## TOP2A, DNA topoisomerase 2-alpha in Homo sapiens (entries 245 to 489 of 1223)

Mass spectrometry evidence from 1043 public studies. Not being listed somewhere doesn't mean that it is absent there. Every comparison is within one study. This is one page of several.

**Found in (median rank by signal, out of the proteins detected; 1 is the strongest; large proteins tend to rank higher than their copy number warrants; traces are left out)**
HT-29 cells | rank 840 of 7100 (6 studies, 150 to 1400)
U-87 MG cells | rank 860 of 7400 (3 studies, 850 to 1100)
NIH:OVCAR-3 cells | rank 720 of 4900 (1 study)
SK-MEL-239 cells | rank 710 of 4700 (1 study)
prostate cancer cells | rank 700 of 4500 (4 studies, 440 to 1500)
T47D cells | rank 720 of 4800 (7 studies, 130 to 1500)
HSC-6 cells | rank 600 of 3200 (1 study)
urothelial cells (Homo sapiens with BK polyomavirus) | rank 910 of 7500 (1 study)
PL-21 cells | rank 800 of 5700 (1 study)
colon cancer cells | rank 830 of 6100 (1 study)
A1847 cells | rank 700 of 4400 (1 study)
SCC13 cells | rank 700 of 4400 (1 study)
BeWo b30 cells | rank 680 of 4000 (1 study)
urothelial cells | rank 940 of 7500 (1 study)
UM-UC-3 cells | rank 700 of 4100 (2 studies, 230 to 1200)
fibroblasts (Homo sapiens with human cytomegalovirus) | rank 890 of 6600 (1 study)
HPNE cells | rank 770 of 4900 (1 study)
Flp-In 293 cells | rank 960 of 7700 (1 study)
THP-1 cells | rank 750 of 4600 (18 studies, middle half 370 to 1200)
Mono-Mac-6 cells | rank 860 of 6000 (1 study)
RERF-LC-KJ cells | rank 630 of 3300 (1 study)
22Rv1 cells | rank 800 of 5100 (8 studies, middle half 560 to 1400)
143B cells | rank 750 of 4500 (1 study)
cultured breast cell line | rank 930 of 6900 (1 study)
HBEC3-KT cells | rank 760 of 4600 (1 study)
trophectoderm stem cells | rank 610 of 3000 (1 study)
PC-3 and PC-3M cells | rank 580 of 2600 (1 study)
NB4 cells | rank 790 of 4900 (2 studies, 450 to 1100)
WPMY-1 cells | rank 630 of 3100 (1 study)
MOLM-13 cells | rank 810 of 4800 (4 studies, 620 to 1400)
RKO cells | rank 850 of 5200 (9 studies, middle half 540 to 980)
mammary xenograft tumor (Homo sapiens with Mus musculus) | rank 1100 of 8100 (1 study)
AsPC-1 cells | rank 970 of 6700 (1 study)
pelvis bone marrow | rank 880 of 5500 (1 study)
OECM-1 cells | rank 980 of 6700 (1 study)
hESC-derived organoids | rank 1000 of 7200 (1 study)
A-498 cells | rank 890 of 5300 (2 studies, 870 to 900)
GAMG cells | rank 1000 of 7000 (2 studies, 580 to 1500)
BLM cells | rank 1100 of 7700 (1 study)
pelvis | rank 900 of 5400 (1 study)
A549-ACE2 cells (Homo sapiens with Severe acute respiratory syndrome-related coronavirus) | rank 930 of 5700 (1 study)
enteroids | rank 980 of 6300 (1 study)
EA.hy926 cells | rank 1100 of 7900 (2 studies, 620 to 1600)
OVSAHO cells | rank 880 of 5000 (1 study)
OVCAR-8 cells | rank 970 of 6000 (3 studies, 200 to 2000)
SH-SY5Y cells | rank 1100 of 7100 (15 studies, middle half 550 to 1600)
BEAS-2B cells | rank 900 of 5100 (2 studies, 790 to 1000)
HCT116 cells | rank 960 of 5700 (29 studies, middle half 710 to 1400)
MV4-11 cells | rank 1000 of 6300 (6 studies, 520 to 3500)
A2780 cells | rank 1100 of 7300 (3 studies, 560 to 1100)
T cells | rank 920 of 5100 (3 studies, 200 to 2200)
QBI-293 cells | rank 1100 of 7000 (1 study)
iPSC-derived astrocytes (Homo sapiens with JC polyomavirus) | rank 1100 of 7600 (1 study)
DLD-1 cells | rank 800 of 3800 (9 studies, middle half 660 to 1300)
2102Ep cells | rank 740 of 3200 (1 study)
colorectal cancer organoids | rank 1000 of 6300 (2 studies, 510 to 1600)
vertebra | rank 1000 of 5700 (1 study)
U251 cells | rank 990 of 5400 (3 studies, 560 to 1500)
A431/CCKBR cells | rank 800 of 3500 (1 study)
brainstem organoids | rank 750 of 3000 (1 study)
Huh1 cells | rank 1100 of 5900 (2 studies, 470 to 1600)
HFE cells | rank 560 of 1700 (1 study)
JeKo-1 cells | rank 1000 of 5500 (1 study)
MCF-7 cells | rank 970 of 4800 (28 studies, middle half 590 to 1700)
A375R cells | rank 1100 of 5600 (1 study)
HEK293T cells (Homo sapiens with Human immunodeficiency virus 2) | rank 420 of 890 (1 study)
LPS141 cells | rank 1300 of 8200 (1 study)
HT-1080 cells | rank 1000 of 5000 (5 studies, 230 to 2100)
Merkel cell carcinoma xenograft tumor (Homo sapiens with Mus musculus) | rank 1500 of 11000 (1 study)
cortical neurons | rank 670 of 2200 (1 study)
BT-474 cells | rank 1100 of 5800 (4 studies, 570 to 1400)
hTERT RPE-1 cells | rank 1200 of 7100 (3 studies, 950 to 2400)
OKF6/TERT1 cells | rank 940 of 4100 (1 study)
SK-MEL-147 cells | rank 1300 of 8000 (1 study)
A375 cells | rank 1100 of 5900 (12 studies, middle half 910 to 1700)
SK-OV-3 cells | rank 980 of 4400 (4 studies, 700 to 1700)
BJ-5ta cells | rank 1200 of 6400 (1 study)
JHOC-5 cells | rank 1200 of 6900 (2 studies, 1100 to 1400)
HFF-1 cells | rank 1100 of 5400 (3 studies, 1000 to 1600)
WM239A cells | rank 1300 of 7200 (1 study)
SW1463 cells | rank 1400 of 8600 (1 study)
neural stem cell spheroids | rank 780 of 2600 (1 study)
SK-N-BE(2)-C cells | rank 1000 of 4700 (1 study)
NCI-H1975 cells | rank 1200 of 5500 (2 studies, 1000 to 1300)
CHLA-266 cells | rank 810 of 2700 (1 study)
VM-Cub-1 cells | rank 760 of 2400 (1 study)
induced neurons | rank 1300 of 6700 (4 studies, 290 to 1400)
induced regulatory T cells | rank 930 of 3500 (1 study)
NCI-H23 cells | rank 1200 of 5400 (2 studies, 730 to 1600)
iPSC-derived cardiomyocytes | rank 1200 of 6100 (4 studies, 740 to 4000)
RPTEC/TERT1 cells | rank 910 of 3300 (2 studies, 530 to 1300)
HepG2 cells | rank 1200 of 6200 (19 studies, middle half 860 to 1800)
LM3 cells | rank 1100 of 5300 (1 study)
low-density neutrophils | rank 900 of 3200 (1 study)
ME-1 cells | rank 1200 of 5800 (1 study)
Caki-2 cells | rank 920 of 3300 (1 study)
KURAMOCHI cells | rank 1200 of 5100 (1 study)
MelJuSo cells | rank 1200 of 5000 (2 studies)
92-1 cells | rank 900 of 2900 (1 study)
KM12L4a cells | rank 1300 of 5600 (1 study)
HFFF2 cells | rank 1400 of 6700 (1 study)
MKN cells | rank 790 of 2200 (1 study)
dermal microvascular endothelial cells | rank 1400 of 6700 (2 studies, 880 to 1900)
bone marrow plasma cells | rank 1300 of 5900 (1 study)
AGS cells | rank 1200 of 5300 (3 studies, 1000 to 1300)
UMRC-2 cells | rank 840 of 2400 (1 study)
BxPC-3 cells | rank 1000 of 3400 (2 studies)
leukemic stem/progenitor cells | rank 1500 of 7800 (1 study)
ACHN cells | rank 1000 of 3400 (1 study)
H1299 cells | rank 1500 of 7300 (3 studies, 830 to 1600)
MOLT-4 cells | rank 1300 of 5600 (2 studies, 100 to 2500)
MM.1S cells | rank 1300 of 5600 (8 studies, middle half 730 to 1900)
neutrophils | rank 900 of 2700 (2 studies, 780 to 1000)
NUGC cells | rank 830 of 2200 (1 study)
medulloblastoma tumor | rank 1600 of 8300 (1 study)
A431 cells | rank 1600 of 7900 (3 studies, 1300 to 2700)
cerebral organoids | rank 1300 of 5100 (8 studies, middle half 1000 to 1600)
skull | rank 1200 of 4200 (2 studies, 980 to 1300)
Caki-1 cells | rank 940 of 2800 (2 studies, 820 to 1100)
HGEK-16 gingival keratinocytes (Homo sapiens with Aggregatibacter aphrophilus with Aggregatibacter actinomycetemcomitans) | rank 1000 of 3300 (1 study)
meibomian gland carcinoma cells | rank 1100 of 3800 (1 study)
H9 embryonic stem cells | rank 1200 of 4600 (1 study)
breast | rank 1400 of 5900 (1 study)
N/TERT-1 keratinocytes | rank 1500 of 6900 (1 study)
CuFi-5 cells | rank 1100 of 3700 (1 study)
iPSC-derived podocytes | rank 1100 of 3400 (1 study)
OMM2.5 cells | rank 1100 of 3400 (1 study)
ventricular zone | rank 950 of 2600 (1 study)
IMR-32 cells | rank 1000 of 3200 (1 study)
DU145 cells | rank 1500 of 6200 (2 studies, 820 to 2100)
H226 cells | rank 1100 of 3100 (1 study)
Huh7 xenograft tumor (Homo sapiens with Mus musculus) | rank 1300 of 4400 (1 study)
blastocyst | rank 1400 of 5800 (1 study)
iPSC-derived cardioids | rank 1300 of 4600 (1 study)
medulloblastoma | rank 1700 of 7700 (2 studies, 1600 to 1800)
colon organoids | rank 1700 of 7500 (1 study)
kidney organoids | rank 1300 of 4200 (1 study)
SNU-387 cells | rank 1500 of 6300 (2 studies, 1000 to 2000)
ARPE-19 cells | rank 1600 of 6600 (2 studies, 1500 to 1600)
Huh7 cells (Homo sapiens with Dengue virus) | rank 840 of 1800 (1 study)
EBC-1 cells | rank 1700 of 7100 (1 study)
lung | rank 1900 of 8800 (3 studies, 280 to 5600)
LN-18 cells | rank 950 of 2300 (1 study)
SK-MEL-28 cells | rank 1700 of 7000 (2 studies, 1600 to 1800)
mobilized peripheral blood CD34+ cells | rank 1800 of 8300 (1 study)
WaGa cells (Homo sapiens with Merkel cell polyomavirus) | rank 1300 of 4200 (1 study)
astrocytes | rank 1300 of 4000 (2 studies, 550 to 2000)
HGEK-16 gingival keratinocytes | rank 1100 of 3100 (1 study)
DAOY cells | rank 1600 of 5900 (2 studies, 550 to 2600)
placenta barrier model | rank 1700 of 7000 (1 study)
786-O cells | rank 910 of 1900 (2 studies, 580 to 1200)
LS174T cells | rank 1400 of 4700 (2 studies, 1200 to 1700)
CaOV3 cells | rank 1500 of 5000 (1 study)
SUIT-2 cells | rank 1100 of 2500 (1 study)
PeTa cells | rank 1300 of 3700 (1 study)
HCC38 cells | rank 660 of 960 (1 study)
DKFZ-BT66 cells | rank 1600 of 5700 (1 study)
MCF10A cells | rank 1700 of 6000 (8 studies, middle half 1300 to 2300)
hematopoietic stem cells | rank 1300 of 3500 (1 study)
PSN1 cells | rank 2100 of 8900 (1 study)
SK-N-BE(2) cells | rank 1800 of 6600 (2 studies, 100 to 3500)
astrocytes (Homo sapiens with Human immunodeficiency virus 1 with Severe acute respiratory syndrome coronavirus 2) | rank 1600 of 5600 (1 study)
pericytes (Homo sapiens with Human immunodeficiency virus 1 with Severe acute respiratory syndrome coronavirus 2) | rank 1800 of 6500 (1 study)
N/TERT keratinocytes | rank 1500 of 4700 (1 study)
liver sinusoidal endothelial cells | rank 1800 of 6800 (1 study)
MCF7-TR cells | rank 1200 of 3100 (1 study)
iPSC-derived midbrain progenitor cells | rank 1800 of 6700 (1 study)
ovarian tumor | rank 1900 of 7300 (1 study)
SK-N-SH cells (Homo sapiens with Severe acute respiratory syndrome coronavirus 2) | rank 1500 of 4600 (1 study)
SW48 cells | rank 1300 of 3400 (1 study)
glioblastoma cells | rank 1600 of 5000 (4 studies, 170 to 4000)
SK-MEL-2 cells | rank 2000 of 8000 (1 study)
MRC-5 cells | rank 1600 of 4700 (2 studies, 470 to 2700)
pericytes (Homo sapiens with Severe acute respiratory syndrome coronavirus 2) | rank 1800 of 6500 (1 study)
prostate tumor orthograft (Homo sapiens with Mus musculus) | rank 1200 of 3000 (1 study)
pancreatic neuroendocrine neoplasm | rank 1900 of 7000 (1 study)
mesenchymal stem cells | rank 1900 of 6900 (2 studies, 1700 to 2100)
iPSC-derived microglia | rank 1900 of 6700 (2 studies, 1200 to 2600)
tumor | rank 1800 of 6200 (1 study)
RPE1 cells | rank 1400 of 3800 (4 studies, 670 to 2000)
SCC-25 cells | rank 1300 of 3300 (1 study)
metastatic pancreatic ductal adenocarcinoma tumor | rank 2000 of 7000 (1 study)
SCaBER cells | rank 1800 of 5400 (1 study)
PC-3 cells | rank 1800 of 5800 (10 studies, middle half 1000 to 3200)
AC16 cells | rank 2000 of 6500 (2 studies, 940 to 3000)
bone marrow mesenchymal stem cells | rank 1800 of 5500 (2 studies, 910 to 2700)
ECRF24 cells | rank 1400 of 3300 (1 study)
HGEK-16 gingival keratinocytes (Homo sapiens with Aggregatibacter aphrophilus) | rank 1400 of 3300 (1 study)
astrocytes (Homo sapiens with Severe acute respiratory syndrome coronavirus 2) | rank 1900 of 5600 (1 study)
H1688 cells | rank 1200 of 2200 (1 study)
CD34+ bone marrow cells | rank 1600 of 4100 (1 study)
pericytes | rank 2000 of 6500 (1 study)
LS180 cells | rank 2600 of 11000 (1 study)
Huh7 cells (Homo sapiens with Poliovirus) | rank 1100 of 1800 (1 study)
AML cells | rank 1900 of 5700 (3 studies, 240 to 2100)
pancreatic stellate cells | rank 1700 of 4200 (1 study)
AMO-1 cells | rank 1600 of 3900 (2 studies, 520 to 2700)
CD34+ hematopoietic stem/progenitor cells | rank 2100 of 7000 (1 study)
MRC-5 cells (Homo sapiens with Simian adenovirus Y25 with Severe acute respiratory syndrome coronavirus 2) | rank 2000 of 5900 (1 study)
HK-2 cells | rank 1800 of 4600 (2 studies, 1300 to 2200)
iPSC-derived neurons | rank 2200 of 6800 (6 studies, 500 to 4000)
telencephalic organoids | rank 2000 of 5900 (1 study)
cholangiocytes | rank 2300 of 7500 (1 study)
low-grade serous ovarian carcinoma cell lines | rank 2000 of 5500 (1 study)
bone marrow mesenchymal progenitor cells | rank 1600 of 3500 (1 study)
umbilical vein endothelial cells | rank 2000 of 5600 (4 studies, 480 to 3200)
endometrium | rank 1700 of 4000 (1 study)
LNCaP cells | rank 1900 of 5000 (6 studies, 1300 to 3500)
neural stem cells | rank 2500 of 8400 (2 studies, 920 to 4100)
epithelial cells | rank 1500 of 2900 (1 study)
LN-229 cells | rank 1500 of 2900 (1 study)
frontal lobe | rank 1500 of 3000 (1 study)
MD55A3 cells | rank 2400 of 7700 (1 study)
Huh7 cells (Homo sapiens with Zika virus) | rank 1200 of 1800 (1 study)
peripheral blood AML blasts | rank 2100 of 5500 (1 study)
proximal tubular epithelial cells | rank 2200 of 6400 (1 study)
skull bone marrow | rank 1900 of 4300 (1 study)
HGEK-16 gingival keratinocytes (Homo sapiens with Aggregatibacter actinomycetemcomitans) | rank 1600 of 3300 (1 study)
dermal fibroblasts | rank 2200 of 6100 (4 studies, 1300 to 3400)
SaOS-2 cells | rank 2100 of 5400 (2 studies, 1600 to 2600)
iPSC-derived myoblasts | rank 2200 of 5700 (1 study)
brain microvascular endothelial cells | rank 2000 of 4900 (5 studies, 990 to 3100)
transplanted colon organoids | rank 2000 of 4700 (1 study)
tumor interstitial fluid | rank 1400 of 2200 (1 study)
cortical organoids | rank 2000 of 4800 (3 studies, 1300 to 2700)
VL-17A cells | rank 2300 of 6100 (1 study)
intrahepatic cholangiocarcinoma cell lines | rank 1500 of 2700 (1 study)
skin fibroblasts | rank 1900 of 4300 (4 studies, 1300 to 3200)
bile duct | rank 2000 of 4600 (1 study)
midbrain organoids | rank 2300 of 6300 (1 study)
B-ALL cells | rank 1300 of 1800 (1 study)
PANC-1 and stellate cell co-culture | rank 1400 of 2200 (1 study)
Huh-7 Lunet cells | rank 1600 of 2700 (1 study)
VCaP cells | rank 2400 of 6300 (2 studies, 1400 to 3400)
NBL-S cells | rank 1900 of 3900 (1 study)
teratoma | rank 1800 of 3400 (1 study)
CD8+ T cells | rank 1600 of 2600 (3 studies, 820 to 2000)
H1944 cells | rank 1600 of 2700 (1 study)
peripheral blood leukemia cells | rank 2400 of 5600 (3 studies, 2000 to 3100)
RT-112 cells | rank 1600 of 2600 (1 study)
KM12SM cells | rank 2600 of 6700 (1 study)
temporal lobe | rank 2000 of 3800 (1 study)
heart left ventricle | rank 1700 of 2500 (1 study)
DKFZ-BT40 cells | rank 2500 of 5600 (1 study)
HFF cells infected with parasites (Toxoplasma gondii with Homo sapiens) | rank 2200 of 4000 (1 study)